== A0A2K5WIE3, Immunoglobulin-binding protein 1 in Macaca fascicularis ==

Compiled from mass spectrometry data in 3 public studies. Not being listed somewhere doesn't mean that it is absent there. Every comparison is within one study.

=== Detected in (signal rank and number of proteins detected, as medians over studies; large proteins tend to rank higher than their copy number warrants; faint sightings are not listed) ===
• sperm — #950 of 1500 (1 study)
• cerebral cortex — #1800 of 5300 (1 study)
• spinal cord — #2400 of 5200 (1 study)

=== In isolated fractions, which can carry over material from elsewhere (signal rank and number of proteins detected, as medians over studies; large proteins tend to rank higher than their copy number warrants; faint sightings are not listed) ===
• cerebral cortex, synaptosomes — #1900 of 7900 (1 study)